## Surface-exposed proteins of Staphylococcus aureus clinical strains released by tryptic shaving (rows 1–280 of 561)

Eleven clinical strains of Staphylococcus aureus were grown overnight on horse-blood agar and washed. The live cells were then immobilized in a flow cell and briefly digested with trypsin, so that ideally only protein segments exposed on the outside of the cell wall were cut off and collected. The study aimed to find surface proteins shared by all strains as candidate targets for diagnostics and vaccines.

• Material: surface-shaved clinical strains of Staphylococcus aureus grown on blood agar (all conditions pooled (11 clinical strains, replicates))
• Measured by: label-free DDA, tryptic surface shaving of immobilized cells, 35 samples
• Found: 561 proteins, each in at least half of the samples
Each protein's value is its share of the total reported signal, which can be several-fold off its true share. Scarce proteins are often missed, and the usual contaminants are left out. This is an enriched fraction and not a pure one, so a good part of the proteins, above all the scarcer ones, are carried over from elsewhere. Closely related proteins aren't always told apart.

| Rank | Gene | Protein | Share (%) | Seen in |
| --- | --- | --- | --- | --- |
| 1 | rpsC | Small ribosomal subunit protein uS3 | 6.7 | 35/35 |
| 2 | rpsL | Small ribosomal subunit protein uS12 | 4.6 | 35/35 |
| 3 | atl | Bifunctional autolysin | 4.2 | 35/35 |
| 4 | pflB | Formate acetyltransferase | 3.2 | 35/35 |
| 5 | rpsE | Small ribosomal subunit protein uS5 | 2.3 | 35/35 |
| 6 | SAUSA300_0816 | UPF0337 protein SAUSA300_0816 | 2.2 | 35/35 |
| 7 | tuf | Elongation factor Tu | 1.9 | 35/35 |
| 8 | acpP | Acyl carrier protein | 1.8 | 35/35 |
| 9 | ssaA | Secretory antigen SsaA | 1.8 | 35/35 |
| 10 | mqo | Probable malate:quinone oxidoreductase | 1.8 | 35/35 |
| 11 | dnaK | Chaperone protein DnaK | 1.5 | 35/35 |
| 12 | secA1 | Protein translocase subunit SecA 1 | 1.3 | 35/35 |
| 13 | asp23 | Alkaline shock protein 23 | 1.3 | 35/35 |
| 14 | sbi | Immunoglobulin-binding protein Sbi | 1.2 | 35/35 |
| 15 | pdhB | Pyruvate dehydrogenase E1 component, beta subunit | 1.1 | 35/35 |
| 16 | rplB | Large ribosomal subunit protein uL2 | 1.1 | 35/35 |
| 17 | SAUSA300_1685 | UPF0478 protein SAUSA300_1685 | 1.1 | 35/35 |
| 18 | SAUSA300_2581 | Putative surface anchored protein | 1 | 35/35 |
| 19 | rocA | 1-pyrroline-5-carboxylate dehydrogenase | 1 | 35/35 |
| 20 | qoxA | Probable quinol oxidase subunit 2 | 1 | 35/35 |
| 21 | floA | Flotillin-like protein FloA | 0.99 | 35/35 |
| 22 | sucC | Succinate--CoA ligase [ADP-forming] subunit beta | 0.87 | 35/35 |
| 23 | folD | Bifunctional protein FolD | 0.85 | 35/35 |
| 24 | SAUSA300_1904 | Exported protein | 0.84 | 35/35 |
| 25 | rplN | Large ribosomal subunit protein uL14 | 0.81 | 35/35 |
| 26 | rplM | Large ribosomal subunit protein uL13 | 0.79 | 35/35 |
| 27 | ftsZ | Cell division protein FtsZ | 0.79 | 35/35 |
| 28 | SAUSA300_0372 | Putative lipoprotein | 0.79 | 35/35 |
| 29 | rpsM | Small ribosomal subunit protein uS13 | 0.72 | 35/35 |
| 30 | SAUSA300_2144 | Alkaline shock response membrane anchor protein AmaP | 0.72 | 35/35 |
| 31 | eno | Enolase | 0.68 | 35/35 |
| 32 | rplS | Large ribosomal subunit protein bL19 | 0.67 | 35/35 |
| 33 | pbp2 | Penicillin binding protein 2 | 0.66 | 35/35 |
| 34 | gap | Glyceraldehyde-3-phosphate dehydrogenase | 0.65 | 35/35 |
| 35 | isdB | Iron-regulated surface determinant protein B | 0.63 | 35/35 |
| 36 | rplA | Large ribosomal subunit protein uL1 | 0.63 | 35/35 |
| 37 | rplJ | Large ribosomal subunit protein uL10 | 0.62 | 35/35 |
| 38 | isdA | Iron-regulated surface determinant protein A | 0.62 | 35/35 |
| 39 | pckA | Phosphoenolpyruvate carboxykinase (ATP) | 0.61 | 35/35 |
| 40 | ldh2 | L-lactate dehydrogenase 2 | 0.58 | 35/35 |
| 41 | SAUSA300_2254 | Putative 2-hydroxyacid dehydrogenase SAUSA300_2254 | 0.52 | 35/35 |
| 42 | SAUSA300_2132 | UPF0457 protein SAUSA300_2132 | 0.51 | 35/35 |
| 43 | SAUSA300_1674 | Serine protease HtrA-like | 0.51 | 35/35 |
| 44 | glpD | Aerobic glycerol-3-phosphate dehydrogenase | 0.5 | 35/35 |
| 45 | isaB | Immunodominant staphylococcal antigen B | 0.5 | 35/35 |
| 46 | SAUSA300_0408 | Putative surface protein | 0.49 | 35/35 |
| 47 | ftsH | ATP-dependent zinc metalloprotease FtsH | 0.49 | 35/35 |
| 48 | pdhA | Pyruvate dehydrogenase E1 component subunit alpha | 0.49 | 35/35 |
| 49 | prsA | Foldase protein PrsA | 0.47 | 35/35 |
| 50 | acnA | Aconitate hydratase | 0.45 | 35/35 |
| 51 | tig | Trigger factor | 0.45 | 35/35 |
| 52 | mreC | Cell shape-determining protein MreC | 0.45 | 35/35 |
| 53 | carB | Carbamoyl phosphate synthase large chain | 0.43 | 35/35 |
| 54 | murB | UDP-N-acetylenolpyruvoylglucosamine reductase | 0.42 | 35/35 |
| 55 | rpoB | DNA-directed RNA polymerase subunit beta | 0.42 | 35/35 |
| 56 | rpsB | Small ribosomal subunit protein uS2 | 0.41 | 35/35 |
| 57 | rpsJ | Small ribosomal subunit protein uS10 | 0.4 | 35/35 |
| 58 | icd | Isocitrate dehydrogenase | 0.37 | 35/35 |
| 59 | fusA | Elongation factor G | 0.37 | 35/35 |
| 60 | groEL | Chaperonin GroEL | 0.37 | 35/35 |
| 61 | rnj2 | Ribonuclease J 2 | 0.36 | 35/35 |
| 62 | gyrA | DNA gyrase subunit A | 0.35 | 35/35 |
| 63 | rpoC | DNA-directed RNA polymerase subunit beta' | 0.35 | 35/35 |
| 64 | SAUSA300_0912 | Enoyl-[acyl-carrier-protein] reductase | 0.33 | 35/35 |
| 65 | rplV | Large ribosomal subunit protein uL22 | 0.33 | 35/35 |
| 66 | pyrH | Uridylate kinase | 0.32 | 35/35 |
| 67 | SAUSA300_2076 | Putative aldehyde dehydrogenase | 0.32 | 35/35 |
| 68 | frr | Ribosome-recycling factor | 0.31 | 35/35 |
| 69 | SAUSA300_1698 | YtxH domain-containing protein | 0.31 | 35/35 |
| 70 | SAUSA300_1725 | Transaldolase | 0.31 | 35/35 |
| 71 | glyA | Serine hydroxymethyltransferase | 0.31 | 35/35 |
| 72 | rpsU | Small ribosomal subunit protein bS21 | 0.3 | 35/35 |
| 73 | rplE | Large ribosomal subunit protein uL5 | 0.3 | 35/35 |
| 74 | SAUSA300_1740 | DUF4352 domain-containing protein | 0.29 | 35/35 |
| 75 | rpsF | Small ribosomal subunit protein bS6 | 0.29 | 35/35 |
| 76 | pyrC | Dihydroorotase | 0.29 | 35/35 |
| 77 | hslU | ATP-dependent protease ATPase subunit HslU | 0.29 | 35/35 |
| 78 | rplL | Large ribosomal subunit protein bL12 | 0.29 | 35/35 |
| 79 | rpmA | Large ribosomal subunit protein bL27 | 0.29 | 35/35 |
| 80 | fabG | 3-oxoacyl-[acyl-carrier-protein] reductase | 0.28 | 35/35 |
| 81 | pyk | Pyruvate kinase | 0.28 | 35/35 |
| 82 | hpf | Ribosome hibernation promotion factor | 0.27 | 35/35 |
| 83 | typA | 50S ribosomal subunit assembly factor BipA | 0.27 | 35/35 |
| 84 | SAUSA300_1902 | Uncharacterized protein SAUSA300_1902 | 0.26 | 35/35 |
| 85 | rplK | Large ribosomal subunit protein uL11 | 0.26 | 35/35 |
| 86 | rpsD | Small ribosomal subunit protein uS4 | 0.26 | 35/35 |
| 87 | clfA | Clumping factor A | 0.26 | 27/35 |
| 88 | lpdA | Dihydrolipoyl dehydrogenase | 0.25 | 35/35 |
| 89 | rplC | Large ribosomal subunit protein uL3 | 0.25 | 35/35 |
| 90 | rplR | Large ribosomal subunit protein uL18 | 0.24 | 35/35 |
| 91 | SAUSA300_2578 | Putative phage infection protein | 0.24 | 35/35 |
| 92 | rpsK | Small ribosomal subunit protein uS11 | 0.23 | 35/35 |
| 93 | SAUSA300_2100 | Lytic regulatory protein | 0.23 | 35/35 |
| 94 | cvfB | Conserved virulence factor B | 0.23 | 35/35 |
| 95 | sufC | FeS assembly ATPase SufC | 0.23 | 35/35 |
| 96 | opuD | Glycine betaine transporter opuD | 0.22 | 35/35 |
| 97 | pfkA | ATP-dependent 6-phosphofructokinase | 0.22 | 35/35 |
| 98 | fba | Fructose-bisphosphate aldolase | 0.22 | 35/35 |
| 99 | odhA | 2-oxoglutarate dehydrogenase E1 component | 0.22 | 35/35 |
| 100 | SAUSA300_0544 | Hydrolase, haloacid dehalogenase-like family | 0.22 | 35/35 |
| 101 | rpmD | Large ribosomal subunit protein uL30 | 0.22 | 35/35 |
| 102 | clpL | ATP-dependent Clp protease ATP-binding subunit ClpL | 0.22 | 35/35 |
| 103 | rplD | Large ribosomal subunit protein uL4 | 0.22 | 35/35 |
| 104 | SAUSA300_1656 | Putative universal stress protein SAUSA300_1656 | 0.22 | 35/35 |
| 105 | fadD | Acyl-CoA dehydrogenase FadD | 0.22 | 35/35 |
| 106 | atpC | ATP synthase epsilon chain | 0.21 | 34/35 |
| 107 | rpoA | DNA-directed RNA polymerase subunit alpha | 0.21 | 35/35 |
| 108 | atpA | ATP synthase subunit alpha | 0.2 | 35/35 |
| 109 | cspA | Cold shock protein CspA | 0.2 | 33/35 |
| 110 | SAUSA300_2484 | Hydroxymethylglutaryl-CoA synthase | 0.2 | 35/35 |
| 111 | codY | Global transcriptional regulator CodY | 0.2 | 35/35 |
| 112 | sdrE | Serine-aspartate repeat-containing protein E | 0.2 | 35/35 |
| 113 | trxA | Thioredoxin | 0.2 | 35/35 |
| 114 | ezrA | Septation ring formation regulator EzrA | 0.2 | 35/35 |
| 115 | clpC | ATP-dependent Clp protease ATP-binding subunit ClpC | 0.2 | 35/35 |
| 116 | SAUSA300_1687 | FtsK/SpoIIIE family protein | 0.2 | 35/35 |
| 117 | rpsS | Small ribosomal subunit protein uS19 | 0.2 | 35/35 |
| 118 | adhE | Aldehyde-alcohol dehydrogenase | 0.19 | 35/35 |
| 119 | SAUSA300_1697 | Putative dipeptidase SAUSA300_1697 | 0.19 | 35/35 |
| 120 | gltA | Citrate synthase | 0.19 | 35/35 |
| 121 | SAUSA300_0437 | Lipoprotein | 0.19 | 35/35 |
| 122 | hup | DNA-binding protein HU | 0.18 | 35/35 |
| 123 | purB | Adenylosuccinate lyase | 0.18 | 35/35 |
| 124 | oppA | Oligopeptide ABC transporter, substrate-binding protein | 0.18 | 35/35 |
| 125 | gcvPB | Probable glycine dehydrogenase (decarboxylating) subunit 2 | 0.18 | 35/35 |
| 126 | sdrD | Serine-aspartate repeat-containing protein D | 0.17 | 35/35 |
| 127 | rpsI | Small ribosomal subunit protein uS9 | 0.17 | 35/35 |
| 128 | aldA | Putative aldehyde dehydrogenase AldA | 0.17 | 35/35 |
| 129 | gatB | Aspartyl/glutamyl-tRNA(Asn/Gln) amidotransferase subunit B | 0.17 | 35/35 |
| 130 | rny | Ribonuclease Y | 0.17 | 35/35 |
| 131 | rpsA | 30S ribosomal protein S1 | 0.16 | 35/35 |
| 132 | SAUSA300_2275 | Oxidoreductase, short chain dehydrogenase/reductase family | 0.16 | 32/35 |
| 133 | murA | UDP-N-acetylglucosamine 1-carboxyvinyltransferase | 0.16 | 35/35 |
| 134 | sucD | Succinate--CoA ligase | 0.16 | 35/35 |
| 135 | SAUSA300_2213 | AcrB/AcrD/AcrF family protein | 0.16 | 35/35 |
| 136 | pnp | Polyribonucleotide nucleotidyltransferase | 0.16 | 35/35 |
| 137 | tkt | Transketolase | 0.16 | 35/35 |
| 138 | rpsQ | Small ribosomal subunit protein uS17 | 0.15 | 35/35 |
| 139 | trxB | Thioredoxin reductase | 0.15 | 35/35 |
| 140 | ahpF | Alkyl hydroperoxide reductase subunit F | 0.15 | 35/35 |
| 141 | ctpA | Probable CtpA-like serine protease | 0.15 | 32/35 |
| 142 | dnaN | Beta sliding clamp | 0.15 | 35/35 |
| 143 | purL | Phosphoribosylformylglycinamidine synthase subunit PurL | 0.15 | 35/35 |
| 144 | pdxS | Pyridoxal 5'-phosphate synthase subunit PdxS | 0.14 | 35/35 |
| 145 | atpD | ATP synthase subunit beta | 0.14 | 35/35 |
| 146 | putA | proline dehydrogenase | 0.13 | 35/35 |
| 147 | tarI1 | Ribitol-5-phosphate cytidylyltransferase 1 | 0.13 | 35/35 |
| 148 | SAUSA300_1863 | YtxH domain-containing protein | 0.13 | 35/35 |
| 149 | SAUSA300_0844 | Type II NADH:quinone oxidoreductase | 0.13 | 35/35 |
| 150 | SAUSA300_1792 | YhaN AAA domain-containing protein | 0.13 | 35/35 |
| 151 | SAUSA300_1119 | Uncharacterized protein SAUSA300_1119 | 0.13 | 35/35 |
| 152 | serS | Serine--tRNA ligase | 0.13 | 35/35 |
| 153 | tsf | Elongation factor Ts | 0.12 | 35/35 |
| 154 | SAUSA300_0383 | DNA-binding protein | 0.12 | 35/35 |
| 155 | SAUSA300_0721 | Transferrin receptor | 0.12 | 35/35 |
| 156 | prs | Ribose-phosphate pyrophosphokinase | 0.12 | 35/35 |
| 157 | rplQ | Large ribosomal subunit protein bL17 | 0.12 | 35/35 |
| 158 | groES | Co-chaperonin GroES | 0.12 | 35/35 |
| 159 | SAUSA300_0226 | 3-hydroxyacyl-CoA dehydrogenase | 0.12 | 34/35 |
| 160 | infB | Translation initiation factor IF-2 | 0.11 | 35/35 |
| 161 | adh | Alcohol dehydrogenase | 0.11 | 34/35 |
| 162 | rplT | Large ribosomal subunit protein bL20 | 0.11 | 35/35 |
| 163 | ebpS | Elastin-binding protein EbpS | 0.11 | 35/35 |
| 164 | rplU | Large ribosomal subunit protein bL21 | 0.11 | 35/35 |
| 165 | asnS | Asparagine--tRNA ligase | 0.11 | 34/35 |
| 166 | ffh | Signal recognition particle protein | 0.11 | 35/35 |
| 167 | proS | Proline--tRNA ligase | 0.11 | 35/35 |
| 168 | odhB | Dihydrolipoyllysine-residue succinyltransferase component of 2-oxoglutarate dehydrogenase complex | 0.11 | 33/35 |
| 169 | glpK | Glycerol kinase | 0.1 | 35/35 |
| 170 | SAUSA300_1795 | UPF0342 protein SAUSA300_1795 | 0.1 | 35/35 |
| 171 | ligA | DNA ligase | 0.1 | 35/35 |
| 172 | pgk | Phosphoglycerate kinase | 0.1 | 35/35 |
| 173 | clpB | Chaperone protein ClpB | 0.1 | 33/35 |
| 174 | ssb | Single-stranded DNA-binding protein | 0.1 | 35/35 |
| 175 | glmM | Phosphoglucosamine mutase | 0.1 | 35/35 |
| 176 | murT | Lipid II isoglutaminyl synthase (glutamine-hydrolyzing) subunit MurT | 0.098 | 35/35 |
| 177 | upp | Uracil phosphoribosyltransferase | 0.098 | 35/35 |
| 178 | SAUSA300_0173 | Alpha-helical coiled-coil protein | 0.097 | 35/35 |
| 179 | SAUSA300_0589 | Aldo/keto reductase family protein | 0.096 | 27/35 |
| 180 | atpF | ATP synthase subunit b | 0.096 | 35/35 |
| 181 | clpP | ATP-dependent Clp protease proteolytic subunit | 0.095 | 33/35 |
| 182 | dltD | Protein DltD | 0.094 | 35/35 |
| 183 | SAUSA300_0871 | Uncharacterized protein SAUSA300_0871 | 0.094 | 35/35 |
| 184 | SAUSA300_1729 | NERD domain-containing protein | 0.093 | 35/35 |
| 185 | yajC | Preprotein translocase, YajC subunit | 0.092 | 35/35 |
| 186 | guaB | Inosine-5'-monophosphate dehydrogenase | 0.092 | 35/35 |
| 187 | ptsI | Phosphoenolpyruvate-protein phosphotransferase | 0.092 | 35/35 |
| 188 | gcvT | Aminomethyltransferase | 0.09 | 30/35 |
| 189 | SAUSA300_1923 | Autolysin | 0.088 | 30/35 |
| 190 | SAUSA300_0251 | Putative teichoic acid biosynthesis protein | 0.087 | 32/35 |
| 191 | ddl | D-alanine--D-alanine ligase | 0.086 | 35/35 |
| 192 | SAUSA300_2125 | Iron-sulfur cluster carrier protein | 0.085 | 35/35 |
| 193 | obg | GTPase Obg | 0.084 | 35/35 |
| 194 | fhs | Formate--tetrahydrofolate ligase | 0.083 | 35/35 |
| 195 | treP | PTS system, trehalose-specific IIBC component | 0.082 | 34/35 |
| 196 | ipdC | Indole-3-pyruvate decarboxylase | 0.082 | 35/35 |
| 197 | SAUSA300_0923 | Serine protease HtrA-like | 0.082 | 35/35 |
| 198 | der | GTPase Der | 0.077 | 35/35 |
| 199 | SAUSA300_2496 | D-lactate dehydrogenase | 0.076 | 34/35 |
| 200 | lacE | PTS system lactose-specific EIICB component | 0.076 | 35/35 |
| 201 | glmS | Glutamine--fructose-6-phosphate aminotransferase [isomerizing] | 0.076 | 35/35 |
| 202 | SAUSA300_1495 | Uncharacterized protein | 0.075 | 35/35 |
| 203 | rplF | Large ribosomal subunit protein uL6 | 0.075 | 34/35 |
| 204 | gyrB | DNA gyrase subunit B | 0.074 | 35/35 |
| 205 | rpmC | 50S ribosomal protein L29 | 0.073 | 35/35 |
| 206 | cidC | Pyruvate oxidase | 0.073 | 32/35 |
| 207 | purA | Adenylosuccinate synthetase | 0.073 | 35/35 |
| 208 | lipA | Lipoyl synthase | 0.073 | 35/35 |
| 209 | pbpA | Penicillin-binding protein 1 | 0.072 | 35/35 |
| 210 | SAUSA300_2359 | Amino acid ABC transporter, amino acid-binding protein | 0.072 | 35/35 |
| 211 | sarA | Transcriptional regulator SarA | 0.072 | 34/35 |
| 212 | guaA | GMP synthase [glutamine-hydrolyzing] | 0.069 | 35/35 |
| 213 | ltaS | Lipoteichoic acid synthase | 0.069 | 35/35 |
| 214 | SAUSA300_1654 | Uncharacterized peptidase SAUSA300_1654 | 0.068 | 31/35 |
| 215 | rpsH | Small ribosomal subunit protein uS8 | 0.068 | 35/35 |
| 216 | rpoD | RNA polymerase sigma factor SigA | 0.068 | 35/35 |
| 217 | ftsA | Cell division protein FtsA | 0.067 | 35/35 |
| 218 | arcA | Arginine deiminase | 0.067 | 35/35 |
| 219 | ccpA | Catabolite control protein A | 0.063 | 32/35 |
| 220 | ackA | Acetate kinase | 0.062 | 35/35 |
| 221 | SAUSA300_0668 | Uncharacterized protein | 0.062 | 35/35 |
| 222 | SAUSA300_0517 | Putative TrmH family tRNA/rRNA methyltransferase | 0.061 | 35/35 |
| 223 | SAUSA300_2251 | 6-phosphogluconate dehydrogenase, decarboxylating | 0.061 | 35/35 |
| 224 | rplW | Large ribosomal subunit protein uL23 | 0.061 | 35/35 |
| 225 | SAUSA300_1590 | GTP pyrophosphokinase | 0.06 | 33/35 |
| 226 | fadE | Putative long chain fatty acid-CoA ligase VraA | 0.06 | 35/35 |
| 227 | pcrA | ATP-dependent DNA helicase | 0.059 | 35/35 |
| 228 | thrS | Threonine--tRNA ligase | 0.059 | 35/35 |
| 229 | SAUSA300_1582 | UPF0337 protein SAUSA300_1582 | 0.058 | 33/35 |
| 230 | hsdR | Type I restriction enzyme endonuclease subunit | 0.057 | 35/35 |
| 231 | fnbA | Fibronectin-binding protein A | 0.057 | 35/35 |
| 232 | clpX | ATP-dependent Clp protease ATP-binding subunit ClpX | 0.057 | 35/35 |
| 233 | rocF | Arginase | 0.056 | 35/35 |
| 234 | mnmE | tRNA modification GTPase MnmE | 0.056 | 35/35 |
| 235 | SAUSA300_0693 | Putative lipoprotein | 0.056 | 32/35 |
| 236 | SAUSA300_1333 | Dynamin N-terminal domain-containing protein | 0.056 | 35/35 |
| 237 | map | Methionine aminopeptidase | 0.055 | 34/35 |
| 238 | SAUSA300_1523 | Putative pyruvate, phosphate dikinase regulatory protein | 0.055 | 35/35 |
| 239 | SAUSA300_0602 | Exported protein | 0.055 | 35/35 |
| 240 | SAUSA300_2136 | Iron compound ABC transporter, iron compound-binding protein | 0.054 | 35/35 |
| 241 | ptsG | PTS system glucose-specific EIICBA component | 0.053 | 31/35 |
| 242 | SAUSA300_0025 | 5'-nucleotidase family protein | 0.053 | 35/35 |
| 243 | nirB | Nitrite reductase | 0.053 | 34/35 |
| 244 | fmtB | Truncated FmtB protein | 0.053 | 35/35 |
| 245 | SAUSA300_1673 | 1-acyl-sn-glycerol-3-phosphate acyltransferases | 0.053 | 35/35 |
| 246 | ileS | Isoleucine--tRNA ligase | 0.052 | 28/35 |
| 247 | rpsG | Small ribosomal subunit protein uS7 | 0.052 | 35/35 |
| 248 | sufD | FeS assembly protein SufD | 0.052 | 35/35 |
| 249 | SAUSA300_2259 | Putative transcriptional regulator | 0.052 | 32/35 |
| 250 | zwf | Glucose-6-phosphate 1-dehydrogenase | 0.051 | 35/35 |
| 251 | mutS2 | Endonuclease MutS2 | 0.05 | 35/35 |
| 252 | rplO | Large ribosomal subunit protein uL15 | 0.05 | 33/35 |
| 253 | SAUSA300_1532 | Iron transporter | 0.05 | 33/35 |
| 254 | argS | Arginine--tRNA ligase | 0.049 | 35/35 |
| 255 | SAUSA300_1086 | Putative cell-division initiation protein | 0.049 | 29/35 |
| 256 | rbsK | Ribokinase | 0.048 | 35/35 |
| 257 | ychF | Ribosome-binding ATPase YchF | 0.048 | 35/35 |
| 258 | SAUSA300_0355 | Probable acetyl-CoA acyltransferase | 0.048 | 35/35 |
| 259 | SAUSA300_1174 | DUF3388 domain-containing protein | 0.048 | 35/35 |
| 260 | gcvH | Glycine cleavage system H protein | 0.047 | 35/35 |
| 261 | SAUSA300_0225 | Probable acetyl-CoA acyltransferase | 0.047 | 33/35 |
| 262 | purR | Hypoxanthine-guanine phosphoribosyltransferase | 0.046 | 34/35 |
| 263 | SAUSA300_2299 | Multidrug resistance protein A, drug resistance transporter | 0.046 | 35/35 |
| 264 | SAUSA300_1804 | Glucosamine-6-phosphate isomerase | 0.046 | 35/35 |
| 265 | cshA | DEAD-box ATP-dependent RNA helicase CshA | 0.046 | 32/35 |
| 266 | lrgA | Antiholin-like protein LrgA | 0.045 | 32/35 |
| 267 | pyc | Pyruvate carboxylase | 0.045 | 35/35 |
| 268 | spoVG | Putative septation protein SpoVG | 0.044 | 35/35 |
| 269 | pyrF | Orotidine 5'-phosphate decarboxylase | 0.044 | 35/35 |
| 270 | SAUSA300_0992 | Putative lipoprotein | 0.043 | 35/35 |
| 271 | murF | UDP-N-acetylmuramoyl-tripeptide--D-alanyl-D-alanine ligase | 0.043 | 35/35 |
| 272 | purS | Phosphoribosylformylglycinamidine synthase subunit PurS | 0.043 | 29/35 |
| 273 | prfC | Peptide chain release factor 3 | 0.043 | 35/35 |
| 274 | deoC | Deoxyribose-phosphate aldolase | 0.043 | 35/35 |
| 275 | ppaC | Probable manganese-dependent inorganic pyrophosphatase | 0.042 | 34/35 |
| 276 | gatA | Glutamyl-tRNA(Gln) amidotransferase subunit A | 0.042 | 28/35 |
| 277 | pgi | Glucose-6-phosphate isomerase | 0.042 | 35/35 |
| 278 | murC | UDP-N-acetylmuramate--L-alanine ligase | 0.042 | 35/35 |
| 279 | valS | Valine--tRNA ligase | 0.041 | 35/35 |
| 280 | SAUSA300_0252 | Glycosyl transferase, group 2 family protein | 0.041 | 33/35 |

Known cell-wall and surface proteins such as the autolysin Atl, SsaA, the immunoglobulin-binding protein Sbi and the iron-regulated surface determinants IsdA and IsdB rank high. So do ribosomal proteins, elongation factor Tu and glycolytic enzymes; these cytoplasmic proteins are common in shaving experiments and may come from some cell lysis or from moonlighting proteins found on the surface. Values are each protein's share of total intensity, not absolute amounts. The ranking pools repeat samples from only 11 strains, which differ in how many proteins each yielded.